RD22 – BURP domain protein RD22, Arabidopsis thaliana [Q08298]

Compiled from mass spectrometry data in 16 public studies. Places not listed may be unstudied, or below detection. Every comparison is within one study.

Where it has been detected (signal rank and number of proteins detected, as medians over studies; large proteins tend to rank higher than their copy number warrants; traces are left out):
- whole plant: #680 of 4600 (3 studies, 200 to 800)
- leaf: #1500 of 2800 (4 studies, 360 to 2100)
- leaf epidermis: #2100 of 3700 (1 study)
- leaf epidermis (Arabidopsis thaliana with Fusarium graminearum): #2300 of 3600 (1 study)

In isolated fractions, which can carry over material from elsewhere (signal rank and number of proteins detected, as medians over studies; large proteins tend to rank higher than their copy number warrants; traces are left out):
- rosette, apoplast: #240 of 820 (1 study)
- leaf apoplast, apoplastic fluid: #360 of 1400 (2 studies, 200 to 510)

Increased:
- 150 mM NaCl for 2 days vs untreated, in Col-0, in seedlings of Arabidopsis thaliana Col-0: 4.1x (n=3)
- lincomycin vs untreated, in Col-0, in 6-day-old Arabidopsis thaliana Col-0 seedlings: 16x (n=3)
- lon1-1 mutant vs wild type Col-0, in 8-day-old dark-grown seedlings of Arabidopsis thaliana: 1.6x (n=3)

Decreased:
- amiNAA10 knockdown vs wild type, in leaves of Arabidopsis thaliana: 2.6x (n=3)
- cold acclimation vs non-acclimated, in apoplastic cell wall-associated proteins extracted with CaCl2 from rosettes of Arabidopsis thaliana accession Col-0: 1.8x (n=4)
- var1-1 mutant vs wild type, under cold stress at 12 °C, in whole Arabidopsis thaliana plants: quantified only in WT cold (n=3)